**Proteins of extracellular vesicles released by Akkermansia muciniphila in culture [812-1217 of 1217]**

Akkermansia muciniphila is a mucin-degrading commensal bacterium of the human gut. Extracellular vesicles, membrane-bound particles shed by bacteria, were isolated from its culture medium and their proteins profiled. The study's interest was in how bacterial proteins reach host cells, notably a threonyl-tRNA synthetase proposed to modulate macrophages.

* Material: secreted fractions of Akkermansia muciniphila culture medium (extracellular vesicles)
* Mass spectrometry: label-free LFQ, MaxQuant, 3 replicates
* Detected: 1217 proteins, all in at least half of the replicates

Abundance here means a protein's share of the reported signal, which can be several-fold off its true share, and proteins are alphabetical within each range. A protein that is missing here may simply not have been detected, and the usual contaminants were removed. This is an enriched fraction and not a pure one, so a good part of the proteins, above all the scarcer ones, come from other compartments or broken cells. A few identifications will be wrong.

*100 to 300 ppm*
Amuc_0003 (ABC transporter related) [B2UL61]; Amuc_0008 (Pseudouridine synthase) [B2UL66]; Amuc_0017 (Glycosyl hydrolase family 109 protein 1) [B2UL75]; Amuc_0018 (Xylose isomerase) [B2UL76]; Amuc_0057 (UvrB/UvrC protein) [B2ULB4]; Amuc_0069 (NAD-dependent epimerase/dehydratase) [B2ULC5]; Amuc_0075 (PfkB domain protein) [B2ULD1]; Amuc_0083 (DUF5103 domain-containing protein) [B2ULD9]; Amuc_0100 (NUDIX hydrolase) [B2ULQ1]; Amuc_0116 (FAD dependent oxidoreductase) [B2ULR7]; Amuc_0172 (Verru_Chthon cassette protein A) [B2ULX2]; Amuc_0193 (Cysteine desulfurase) [B2UM88]; Amuc_0222 (Uncharacterized protein) [B2UMB6]; Amuc_0280 (Ribonuclease) [B2UMR6]; Amuc_0312 (Two component, sigma54 specific, transcriptional regulator, Fis family) [B2UMU8]; Amuc_0370 (Uncharacterized protein) [B2UN03]; Amuc_0408 (ABC transporter related) [B2UND4]; Amuc_0420 (HEAT repeat domain-containing protein) [B2UNE6]; Amuc_0427 (Replicative DNA helicase) [B2UNF3]; Amuc_0462 (Type II toxin-antitoxin system RelE/ParE family toxin) [B2UNI8]; Amuc_0470 (Aminotransferase class V) [B2UNT8]; Amuc_0488 (FeS assembly protein SufB) [B2UNV6]; Amuc_0519 (Esterase/lipase-like protein) [B2UNY7]; Amuc_0527 (Serine acetyltransferase) [B2UNZ5]; Amuc_0572 (XRE family transcriptional regulator) [B2UPD2]; Amuc_0652 (Peptidoglycan glycosyltransferase) [B2UPL2]; Amuc_0668 (Uncharacterized protein) [B2UPX0]; Amuc_0678 (Organic solvent tolerance-like N-terminal domain-containing protein) [B2UPY0]; Amuc_0691 (Thioredoxin) [B2UPZ3].
Amuc_0731 (Glycos_transf_1 domain-containing protein) [B2UQ33]; Amuc_0762 (Fucosyltransferase C-terminal domain-containing protein) [B2UQ63]; Amuc_0771 (Beta-galactosidase) [B2UQ71]; Amuc_0793 (Uncharacterized protein) [B2UQ92]; Amuc_0803 (Coagulation factor 5/8 type domain protein) [B2UQA1]; Amuc_0863 (Glycosyl hydrolase family 88) [B2UQG1]; Amuc_0895 (PepSY_like domain-containing protein) [B2UQJ3]; Amuc_0937 (Metal dependent phosphohydrolase) [B2UQN4]; Amuc_0960 (Putative rRNA methylase) [B2UQQ7]; Amuc_0976 (Uncharacterized protein) [B2UQS3]; Amuc_1033 (Sulfatase) [B2UQX4]; Amuc_1039 (Outer membrane autotransporter barrel domain protein) [B2UQY0]; Amuc_1053 (Outer membrane protein assembly complex, YaeT protein) [B2UQZ4]; Amuc_1063 (Ankyrin) [B2UR04]; Amuc_1072 (UDP-galactopyranose mutase) [B2UR13]; Amuc_1074 (Sulfatase) [B2UR15]; Amuc_1077 (Glycosyl transferase group 1) [B2UR18]; Amuc_1100 (Uncharacterized protein) [B2UR41]; Amuc_1115 (Integrase family protein) [B2UR56]; Amuc_1119 (Peptidase M43 pregnancy-associated plasma-A domain-containing protein) [B2UR60]; Amuc_1120 (Glycosyl hydrolase) [B2UR61]; Amuc_1124 (Terpene cyclase/mutase family protein) [B2UR65]; Amuc_1142 (Glycosyl transferase, family 31) [B2UR83]; Amuc_1170 (ATPase associated with various cellular activities AAA_3) [B2URB0]; Amuc_1180 (GntR domain protein) [B2URC0]; Amuc_1230 (Uncharacterized protein) [B2URH0]; Amuc_1253 (Glutamate synthase (Ferredoxin)) [B2URJ3]; Amuc_1263 (Quinolinate phosphoribosyltransferase [decarboxylating]) [B2URK3]; Amuc_1343 (DUF5117 domain-containing protein) [B2UKP4].
Amuc_1419 (TraB/GumN family protein) [B2UKW9]; Amuc_1421 (Non-specific serine/threonine protein kinase) [B2UKX1]; Amuc_1442 (Pseudouridine synthase) [B2UKZ1]; Amuc_1453 (Polymer-forming cytoskeletal protein) [B2UL02]; Amuc_1519 (Helicase domain protein) [B2ULF3]; Amuc_1542 (Pyruvate formate-lyase-activating enzyme) [B2ULH6]; Amuc_1547 (Sialidase domain-containing protein) [B2ULI1]; Amuc_1620 (Outer membrane autotransporter barrel domain protein) [B2ULZ6]; Amuc_1633 (Helicase ATP-dependent domain protein) [B2UM09]; Amuc_1637 (Alpha amylase catalytic region) [B2UM13]; Amuc_1652 (Phosphatidylserine decarboxylase-related) [B2UM27]; Amuc_1710 (DNA helicase) [B2UMH2]; Amuc_1741 (UTP--glucose-1-phosphate uridylyltransferase) [B2UMK3]; Amuc_1746 (LicD family protein) [B2UMK8]; Amuc_1757 (Phosphotransferase system, phosphocarrier protein HPr) [B2UML9]; Amuc_1760 (ABC transporter related) [B2UMM2]; Amuc_1814 (Uncharacterized protein) [B2UN21]; Amuc_1851 (Oligopeptide/dipeptide ABC transporter, ATPase subunit) [B2UN54]; Amuc_1852 (Oligopeptide/dipeptide ABC transporter, ATPase subunit) [B2UN55]; Amuc_1902 (NIF system FeS cluster assembly NifU N-terminal domain-containing protein) [B2UNK0]; Amuc_1904 (DUF4398 domain-containing protein) [B2UNK2]; Amuc_1950 (Glutamine amidotransferase class-I) [B2UNP7]; Amuc_1951 (NADH:flavin oxidoreductase/NADH oxidase) [B2UNP8]; Amuc_1985 (Uncharacterized protein) [B2UNT0]; Amuc_1995 (Tryptophanase) [B2UP35]; Amuc_2023 (Uncharacterized protein) [B2UP62]; Amuc_2038 (PUR-alpha/beta/gamma DNA/RNA-binding) [B2UP77]; Amuc_2055 (Rubrerythrin domain-containing protein) [B2UP94]; Amuc_2095 (PS_pyruv_trans domain-containing protein) [B2UPM6].
Amuc_2100 (Aminoglycoside phosphotransferase) [B2UPN1]; Amuc_2113 (Heme chaperone HemW) [B2UPP4]; Amuc_2127 (Carbohydrate-selective porin OprB) [B2UPQ8]; Amuc_2165 (PEP-CTERM domain-containing protein) [B2UPU4]; Amuc_2168 (Tetratricopeptide TPR_2 repeat protein) [B2UPU7]; aroK (Shikimate kinase) [B2UMG4]; coaE (Dephospho-CoA kinase) [B2UR38]; cysN (Sulfate adenylyltransferase subunit 1) [B2URN7]; cysS (Cysteine--tRNA ligase) [B2UQX2]; dnaA (Chromosomal replication initiator protein DnaA) [B2UL60]; fhs (Formate--tetrahydrofolate ligase) [B2UN63]; ftsH (ATP-dependent zinc metalloprotease FtsH) [B2UMY1]; groS (10 kDa chaperonin) [B2UKV7]; nrdR (Transcriptional repressor NrdR) [B2UQD6]; pgi (Glucose-6-phosphate isomerase) [B2UNS2]; queE (7-carboxy-7-deazaguanine synthase) [B2UQ09]; rnhB (Ribonuclease HII) [B2UP22]; xseA (Exodeoxyribonuclease 7 large subunit) [B2UMI1].

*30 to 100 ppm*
Amuc_0007 (GTP cyclohydrolase 1 type 2 homolog) [B2UL65]; Amuc_0027 (AAA ATPase central domain protein) [B2UL85]; Amuc_0029 (NAD-dependent epimerase/dehydratase) [B2UL87]; Amuc_0036 (YD repeat protein) [B2UL94]; Amuc_0060 (Alpha-N-acetylglucosaminidase) [B2ULB7]; Amuc_0064 (5-oxopent-3-ene-1,2,5-tricarboxylate decarboxylase) [B2ULC0]; Amuc_0072 (Metallophosphoesterase) [B2ULC8]; Amuc_0078 (Non-specific serine/threonine protein kinase) [B2ULD4]; Amuc_0080 (Non-specific serine/threonine protein kinase) [B2ULD6]; Amuc_0125 (Lipolytic protein G-D-S-L family) [B2ULS5]; Amuc_0149 (Metallophosphoesterase) [B2ULU9]; Amuc_0154 (Peptidoglycan endopeptidase) [B2ULV4]; Amuc_0155 (Phosphoglucomutase/phosphomannomutase alpha/beta/alpha domain I) [B2ULV5]; Amuc_0164 (Uncharacterized protein) [B2ULW4].
Amuc_0179 (HAD-superfamily hydrolase, subfamily IA, variant 3) [B2ULX9]; Amuc_0186 (Glycoside hydrolase family 95) [B2UM81]; Amuc_0199 (TIGR03790 family protein) [B2UM94]; Amuc_0205 (Biotin/acetyl-CoA-carboxylase ligase) [B2UMA0]; Amuc_0219 (Efflux transporter, RND family, MFP subunit) [B2UMB3]; Amuc_0224 (Uncharacterized protein) [B2UMB8]; Amuc_0238 (Beta-lactamase domain protein) [B2UMD2]; Amuc_0268 (Histidine triad (HIT) protein) [B2UMG2]; Amuc_0299 (Uncharacterized protein) [B2UMT5]; Amuc_0317 (DNA repair protein RecO) [B2UMV3]; Amuc_0329 (Putative transcriptional regulator) [B2UMW3]; Amuc_0340 (CMP/dCMP deaminase zinc-binding) [B2UMX3]; Amuc_0354 (TolC family protein) [B2UMY7]; Amuc_0364 (Uncharacterized protein) [B2UMZ7].
Amuc_0379 (Cytochrome C family protein) [B2UNA6]; Amuc_0384 (Acetyltransferase) [B2UNB1]; Amuc_0385 (ErfK/YbiS/YcfS/YnhG family protein) [B2UNB2]; Amuc_0409 (Putative substrate-binding protein of aliphatic sulfonate ABC transporter) [B2UND5]; Amuc_0418 (Ankyrin) [B2UNE4]; Amuc_0419 (General substrate transporter) [B2UNE5]; Amuc_0430 (CinA-like protein) [B2UNF6]; Amuc_0433 (Uncharacterized protein) [B2UNF9]; Amuc_0440 (4Fe-4S ferredoxin-type domain-containing protein) [B2UNG6]; Amuc_0443 (DNA protecting protein DprA) [B2UNG9]; Amuc_0458 (Glutamine amidotransferase class-II) [B2UNI4]; Amuc_0463 (Phosphopantothenoylcysteine decarboxylase) [B2UNI9]; Amuc_0522 (UBA/THIF-type NAD/FAD binding protein) [B2UNZ0]; Amuc_0539 (Glycoside hydrolase family 2 sugar binding) [B2UP07].
Amuc_0542 (Siroheme decarboxylase) [B2UP10]; Amuc_0550 (3D domain protein) [B2UP18]; Amuc_0551 (Type-4 uracil-DNA glycosylase) [B2UP19]; Amuc_0565 (Sulfatase) [B2UPC5]; Amuc_0570 (Uncharacterized protein) [B2UPD0]; Amuc_0607 (Endonuclease/exonuclease/phosphatase) [B2UPG7]; Amuc_0613 (Uracil-DNA glycosylase superfamily) [B2UPH3]; Amuc_0614 (Peptidase C51 domain-containing protein) [B2UPH4]; Amuc_0627 (Peptidase M60 domain-containing protein) [B2UPI7]; Amuc_0635 (Uncharacterized protein) [B2UPJ5]; Amuc_0648 (Beta-lactamase domain protein) [B2UPK8]; Amuc_0657 (Peptidoglycan-binding LysM) [B2UPV9]; Amuc_0670 (Trypsin-like protein serine protease typically periplasmic contain C-terminal PDZ domain-like protein) [B2UPX2]; Amuc_0675 (Cobalamin biosynthesis protein CbiX) [B2UPX7].
Amuc_0695 (Squalene cyclase C-terminal domain-containing protein) [B2UPZ7]; Amuc_0714 (UPF0365 protein Amuc_0714) [B2UQ16]; Amuc_0741 (HTH OST-type domain-containing protein) [B2UQ42]; Amuc_0745 (Prepilin-type N-terminal cleavage/methylation domain-containing protein) [B2UQ46]; Amuc_0758 (Uncharacterized protein) [B2UQ59]; Amuc_0759 (Glycosyl transferase group 1) [B2UQ60]; Amuc_0779 (Nuclease (SNase domain protein)) [B2UQ78]; Amuc_0788 (Mg chelatase, subunit ChlI) [B2UQ87]; Amuc_0794 (Exosortase system-associated protein, TIGR04073 family) [B2UQ93]; Amuc_0808 (ATP-dependent helicase HrpA) [B2UQA6]; Amuc_0810 (2-alkenal reductase) [B2UQA8]; Amuc_0813 (Riboflavin biosynthesis protein RibD) [B2UQB1]; Amuc_0820 (ErfK/YbiS/YcfS/YnhG family protein) [B2UQB8]; Amuc_0842 (Zinc finger SWIM domain protein) [B2UQE0].
Amuc_0850 (RNA methyltransferase, TrmA family) [B2UQE8]; Amuc_0854 (Histone family protein DNA-binding protein) [B2UQF2]; Amuc_0855 (Alpha-galactosidase) [B2UQF3]; Amuc_0879 (Glycosyl transferase, WecB/TagA/CpsF family) [B2UQH7]; Amuc_0887 (Dehydrogenase E1 component) [B2UQI5]; Amuc_0889 (Efflux transporter, RND family, MFP subunit) [B2UQI7]; Amuc_0897 (Lipoprotein) [B2UQJ5]; Amuc_0908 (Peptidase M60 domain-containing protein) [B2UQK5]; Amuc_0910 (Transcriptional regulator, LysR family) [B2UQK7]; Amuc_0922 (Metallophosphoesterase) [B2UQL9]; Amuc_0971 (DNA helicase) [B2UQR8]; Amuc_1024 (TPM domain-containing protein) [B2UQW5]; Amuc_1025 (Disulfide bond chaperones of the HSP33 family-like protein) [B2UQW6]; Amuc_1058 (Transcriptional regulator, TetR family) [B2UQZ9].
Amuc_1071 (Uncharacterized protein) [B2UR12]; Amuc_1078 (Sulfatase-modifying factor enzyme domain-containing protein) [B2UR19]; Amuc_1103 (Glutamyl aminopeptidase) [B2UR44]; Amuc_1106 (Peptidase M24) [B2UR47]; Amuc_1121 (DUF2851 family protein) [B2UR62]; Amuc_1134 (Peptidase M15B and M15C DD-carboxypeptidase VanY/endolysin) [B2UR75]; Amuc_1141 (Glycosyl transferase family 11) [B2UR82]; Amuc_1160 (Aldo/keto reductase) [B2URA0]; Amuc_1173 (DegT/DnrJ/EryC1/StrS aminotransferase family protein) [B2URB3]; Amuc_1186 (FAD:protein FMN transferase) [B2URC6]; Amuc_1212 (ATP-dependent DNA helicase RecG) [B2URF2]; Amuc_1220 (Alpha-N-acetylglucosaminidase) [B2URG0]; Amuc_1246 (PA14 domain-containing protein) [B2URI6]; Amuc_1261 (Putative glucose-6-phosphate 1-epimerase) [B2URK1].
Amuc_1297 (Putative substrate-binding protein of aliphatic sulfonate ABC transporter) [B2URN6]; Amuc_1315 (DUF1848 domain-containing protein) [B2URQ4]; Amuc_1333 (PEP-CTERM sorting domain-containing protein) [B2UKN4]; Amuc_1342 (PA14 domain-containing protein) [B2UKP3]; Amuc_1365 (Uncharacterized protein) [B2UKR6]; Amuc_1378 (Integrase family protein) [B2UKS9]; Amuc_1382 (Secretion protein HlyD family protein) [B2UKT3]; Amuc_1391 (Abhydrolase family protein) [B2UKU2]; Amuc_1458 (UPF0235 protein Amuc_1458) [B2UL07]; Amuc_1466 (FAD linked oxidase domain protein) [B2UL15]; Amuc_1488 (YicC family protein) [B2UL37]; Amuc_1489 (GMP kinase) [B2UL38]; Amuc_1493 (Uncharacterized protein) [B2UL42]; Amuc_1509 (HAD-superfamily hydrolase, subfamily IA, variant 3) [B2UL57].
Amuc_1512 (OmpA/MotB domain protein) [B2ULE6]; Amuc_1525 (Prepilin-type N-terminal cleavage/methylation domain-containing protein) [B2ULF9]; Amuc_1546 (Lipolytic protein G-D-S-L family) [B2ULI0]; Amuc_1561 (DNA helicase) [B2ULJ5]; Amuc_1564 (Type II site-specific deoxyribonuclease) [B2ULJ8]; Amuc_1574 (Putative tRNA (cytidine(34)-2-O)-methyltransferase) [B2ULK7]; Amuc_1578 (Pseudouridine synthase) [B2ULL1]; Amuc_1583 (Prepilin-type N-terminal cleavage/methylation domain-containing protein) [B2ULL6]; Amuc_1584 (Type II secretion system protein) [B2ULL7]; Amuc_1587 (tRNA-dihydrouridine synthase) [B2ULM0]; Amuc_1599 (PpiC domain-containing protein) [B2ULN2]; Amuc_1612 (NADH dehydrogenase (Quinone)) [B2ULY8]; Amuc_1613 (NADH dehydrogenase (Ubiquinone) 24 kDa subunit) [B2ULY9]; Amuc_1636 (Polynucleotide adenylyltransferase/metal dependent phosphohydrolase) [B2UM12].
Amuc_1638 (Type II and III secretion system protein) [B2UM14]; Amuc_1657 (Carboxynorspermidine/carboxyspermidine decarboxylase) [B2UM32]; Amuc_1669 (Beta-N-acetylhexosaminidase) [B2UM43]; Amuc_1673 (Regulatory protein GntR HTH) [B2UM47]; Amuc_1684 (TonB-dependent receptor) [B2UM58]; Amuc_1701 (Transcriptional regulator, MarR family) [B2UM75]; Amuc_1718 (Uncharacterized protein) [B2UMI0]; Amuc_1749 (Aminotransferase) [B2UML1]; Amuc_1768 (ApaG domain-containing protein) [B2UMN0]; Amuc_1773 (DUF218 domain-containing protein) [B2UMN5]; Amuc_1776 (TPR repeat-containing protein) [B2UMN8]; Amuc_1790 (PDZ/DHR/GLGF domain protein) [B2UMQ2]; Amuc_1791 (Peptidase S1 and S6 chymotrypsin/Hap) [B2UMQ3]; Amuc_1807 (Aldo/keto reductase) [B2UN14].
Amuc_1810 (Transcriptional regulator, MerR family) [B2UN17]; Amuc_1819 (Uncharacterized protein) [B2UN26]; Amuc_1828 (AsmA_2 domain-containing protein) [B2UN35]; Amuc_1835 (Exo-alpha-sialidase) [B2UN42]; Amuc_1836 (RNA polymerase, sigma-24 subunit, ECF subfamily) [B2UN43]; Amuc_1847 (Deoxyguanosinetriphosphate triphosphohydrolase) [B2UN51]; Amuc_1858 (DUF2075 domain-containing protein) [B2UN61]; Amuc_1863 (Single-stranded DNA-binding protein) [B2UN66]; Amuc_1864 (TonB family protein) [B2UN67]; Amuc_1870 (Alpha-glucosidase) [B2UN73]; Amuc_1871 (Chorismate binding-like protein) [B2UN74]; Amuc_1914 (Restriction modification system DNA specificity domain) [B2UNL1]; Amuc_1917 (PfkB domain protein) [B2UNL4]; Amuc_1924 (Beta-N-acetylhexosaminidase) [B2UNM1].
Amuc_1928 (Periplasmic binding protein) [B2UNM5]; Amuc_1929 (ABC transporter related) [B2UNM6]; Amuc_1941 (Adenylosuccinate lyase) [B2UNN8]; Amuc_1943 (Tetratricopeptide TPR_2 repeat protein) [B2UNP0]; Amuc_1954 (Glutamine amidotransferase class-I) [B2UNQ1]; Amuc_1956 (Cys-tRNA(Pro)/Cys-tRNA(Cys) deacylase) [B2UNQ3]; Amuc_1961 (Methionine synthase) [B2UNQ8]; Amuc_1987 (Squalene-hopene cyclase-like protein) [B2UNT2]; Amuc_1991 (DNA-3-methyladenine glycosylase I) [B2UP31]; Amuc_1994 (Non-specific serine/threonine protein kinase) [B2UP34]; Amuc_2010 (HNH Cas9-type domain-containing protein) [B2UP49]; Amuc_2031 (Dihydrofolate reductase) [B2UP70]; Amuc_2048 (Putative PTS IIA-like nitrogen-regulatory protein PtsN) [B2UP87]; Amuc_2054 (C_GCAxxG_C_C family protein) [B2UP93].
Amuc_2062 (Uncharacterized protein) [B2UPA1]; Amuc_2078 (Capsular exopolysaccharide family) [B2UPB6]; Amuc_2080 (Sugar transferase) [B2UPB8]; Amuc_2106 (Malate dehydrogenase (Oxaloacetate-decarboxylating) (NADP(+))) [B2UPN7]; Amuc_2109 (Beta-N-acetylhexosaminidase) [B2UPP0]; Amuc_2116 (Alcohol dehydrogenase zinc-binding domain protein) [B2UPP7]; Amuc_2118 (Nitrilase/cyanide hydratase and apolipoprotein N-acyltransferase) [B2UPP9]; Amuc_2141 (Uncharacterized protein) [B2UPS1]; Amuc_2172 (GCN5-related N-acetyltransferase) [B2UPV1]; argH (Argininosuccinate lyase) [B2UQD9]; argS (Arginine--tRNA ligase) [B2UPU8]; aroC (Chorismate synthase) [B2UNJ5]; atpG (ATP synthase gamma chain) [B2UNX5]; bioB (Biotin synthase) [B2UNW0].
carA (Carbamoyl phosphate synthase small chain) [B2URJ0]; cobQ (Cobyric acid synthase) [B2UM57]; cysD (Sulfate adenylyltransferase subunit 2) [B2URN8]; dapB (4-hydroxy-tetrahydrodipicolinate reductase) [B2UMF1]; fucK (L-fuculokinase) [B2UN37]; glaA (Alpha-1,3-galactosidase A) [B2UL12]; glaB (Alpha-1,3-galactosidase B) [B2UNU8]; gltX (Glutamate--tRNA ligase) [B2UN91]; glyA (Serine hydroxymethyltransferase) [B2UM06]; grpE (Protein GrpE) [B2UL08]; hisB (Imidazoleglycerol-phosphate dehydratase) [B2UL23]; hisI (Phosphoribosyl-AMP cyclohydrolase) [B2UPH1]; hprK (HPr kinase/phosphorylase) [B2UMM0]; ileS (Isoleucine--tRNA ligase) [B2UM84].
ilvD (Dihydroxy-acid dehydratase) [B2UR52]; infA (Translation initiation factor IF-1) [B2URH3]; ispE (4-diphosphocytidyl-2-C-methyl-D-erythritol kinase) [B2URD5]; ispF (2-C-methyl-D-erythritol 2,4-cyclodiphosphate synthase) [B2URI3]; metK (S-adenosylmethionine synthase) [B2UR09]; miaA (tRNA dimethylallyltransferase) [B2UPK2]; murF (UDP-N-acetylmuramoyl-tripeptide--D-alanyl-D-alanine ligase) [B2UPL4]; nfo (Probable endonuclease 4) [B2UQE3]; nnrD (ADP-dependent (S)-NAD(P)H-hydrate dehydratase) [B2URH2]; nuoC (NADH-quinone oxidoreductase subunit C) [B2UPT7]; nuoI (NADH-quinone oxidoreductase subunit I) [B2ULY5]; panB (3-methyl-2-oxobutanoate hydroxymethyltransferase) [B2UME9]; pgk (Phosphoglycerate kinase) [B2UKW8]; prfA (Peptide chain release factor 1) [B2UL99].
proC (Pyrroline-5-carboxylate reductase) [B2UP30]; purA (Adenylosuccinate synthetase) [B2UPQ6]; rlmH (Ribosomal RNA large subunit methyltransferase H) [B2URH6]; rsfS (Ribosomal silencing factor RsfS) [B2UMY0]; tadA (tRNA-specific adenosine deaminase) [B2UR34]; thiL (Thiamine-monophosphate kinase) [B2UPF2]; xerC (Tyrosine recombinase XerC) [B2UMQ9]; yidC (Membrane protein insertase YidC) [B2URJ4].

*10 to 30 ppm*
ahcY (Adenosylhomocysteinase) [B2UR10]; Amuc_0016 (DUF4197 domain-containing protein) [B2UL74]; Amuc_0109 (Transcriptional regulator, MarR family) [B2ULR0]; Amuc_0117 (Agmatine deiminase) [B2ULR8]; Amuc_0194 (Alpha/beta hydrolase) [B2UM89]; Amuc_0274 (Putative signal transduction protein with EFhand domain) [B2UMR0]; Amuc_0320 (Oligopeptide/dipeptide ABC transporter, ATPase subunit) [B2UMV6]; Amuc_0333 (Chloramphenicol acetyltransferase) [B2UMW6]; Amuc_0343 (Thiol:disulfide interchange protein-like protein) [B2UMX6]; Amuc_0344 (Lipolytic protein G-D-S-L family) [B2UMX7]; Amuc_0349 (Uncharacterized protein) [B2UMY2]; Amuc_0401 (Uncharacterized protein) [B2UNC8]; Amuc_0413 (D,D-heptose 1,7-bisphosphate phosphatase) [B2UND9]; Amuc_0494 (Thymidylate synthase) [B2UNW2]; Amuc_0500 (GCN5-related N-acetyltransferase) [B2UNW8]; Amuc_0518 (Uncharacterized protein) [B2UNY6]; Amuc_0525 (Cycloartenol synthase-like protein) [B2UNZ3]; Amuc_0628 (HNH endonuclease) [B2UPI8]; Amuc_0638 (Glycosyl transferase group 1) [B2UPJ8]; Amuc_0701 (Transcriptional regulator, LysR family) [B2UQ03]; Amuc_0735 (YD repeat protein) [B2UQ36]; Amuc_0826 (Uncharacterized protein) [B2UQC4]; Amuc_0870 (Alkaline phosphatase) [B2UQG8]; Amuc_0939 (Glycosyl transferase family 8) [B2UQN6]; Amuc_0941 (Glycosyl transferase family 2) [B2UQN8]; Amuc_0953 (Sulfatase) [B2UQQ0].
Amuc_0958 (Exodeoxyribonuclease III) [B2UQQ5]; Amuc_0962 (4Fe-4S ferredoxin iron-sulfur binding domain protein) [B2UQQ9]; Amuc_0988 (TatD-related deoxyribonuclease) [B2UQT2]; Amuc_1012 (Uncharacterized protein) [B2UQV3]; Amuc_1054 (Uncharacterized protein) [B2UQZ5]; Amuc_1056 (TPR_21 domain-containing protein) [B2UQZ7]; Amuc_1066 (Uncharacterized protein) [B2UR07]; Amuc_1075 (ATP-dependent DNA helicase, RecQ family) [B2UR16]; Amuc_1076 (Glycosyltransferase-like protein) [B2UR17]; Amuc_1187 (Alpha-galactosidase) [B2URC7]; Amuc_1197 (Helicase c2) [B2URD7]; Amuc_1216 (Oxidoreductase domain protein) [B2URF6]; Amuc_1271 (GCN5-related N-acetyltransferase) [B2URL1]; Amuc_1280 (Aminopeptidase) [B2URM0]; Amuc_1361 (Transcriptional regulator, XRE family) [B2UKR2]; Amuc_1368 (Uncharacterized protein) [B2UKR9]; Amuc_1381 (ABC transporter related) [B2UKT2]; Amuc_1397 (Histidine--tRNA ligase) [B2UKU8]; Amuc_1432 (Putative lipoprotein) [B2UKY1]; Amuc_1600 (FeS assembly SUF system protein SufT) [B2ULN3]; Amuc_1621 (4-alpha-glucanotransferase) [B2ULZ7]; Amuc_1659 (Integrase family protein) [B2UM34]; Amuc_1679 (Xylose isomerase domain protein TIM barrel) [B2UM53]; Amuc_1708 (Uncharacterized protein) [B2UMH0]; Amuc_1730 (Delta-aminolevulinic acid dehydratase) [B2UMJ2]; Amuc_1751 (1,4-alpha-glucan branching enzyme) [B2UML3].
Amuc_1788 (FGE-sulfatase domain-containing protein) [B2UMQ0]; Amuc_1806 (Carboxymuconolactone decarboxylase) [B2UN13]; Amuc_1809 (NAD(P)H dehydrogenase (Quinone)) [B2UN16]; Amuc_1823 (PA14 domain-containing protein) [B2UN30]; Amuc_1883 (Beta-lactamase domain protein) [B2UN86]; Amuc_1946 (Dihydrodipicolinate synthetase) [B2UNP3]; Amuc_2088 (Glycosyl transferase group 1) [B2UPL9]; Amuc_2093 (Glycosyl transferase family 2) [B2UPM4]; Amuc_2123 (Uncharacterized protein) [B2UPQ4]; Amuc_2131 (Hydrogenase maturation protease) [B2UPR2]; Amuc_2150 (Quinolinate synthase) [B2UPT0]; aroA (3-phosphoshikimate 1-carboxyvinyltransferase) [B2UN97]; cas1 (CRISPR-associated endonuclease Cas1) [B2UP48]; cmk (Cytidylate kinase) [B2UPF4]; dapF (Diaminopimelate epimerase) [B2ULA2]; dinB (DNA polymerase IV) [B2UKN1]; dtd (D-aminoacyl-tRNA deacylase) [B2UQS5]; fucI (L-fucose isomerase) [B2UN39]; ispG (4-hydroxy-3-methylbut-2-en-1-yl diphosphate synthase (flavodoxin)) [B2UKT9]; mraZ (Transcriptional regulator MraZ) [B2UPK9]; pepT (Peptidase T) [B2UNN9]; purE (N5-carboxyaminoimidazole ribonucleotide mutase) [B2ULR5]; rpe (Ribulose-phosphate 3-epimerase) [B2UM28].

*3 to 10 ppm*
Amuc_0624 (Regulatory protein GntR HTH) [B2UPI4]; Amuc_0671 (3-dehydroquinate synthase) [B2UPX3]; Amuc_1162 (Threonine aldolase) [B2URA2]; Amuc_1168 (ABC transporter related) [B2URA8]; Amuc_1294 (Assimilatory sulfite reductase (NADPH)) [B2URN3]; Amuc_2046 (Phosphoesterase) [B2UP85]; Amuc_2152 (YD repeat protein) [B2UPT2]; pyrC (Dihydroorotase) [B2UP66].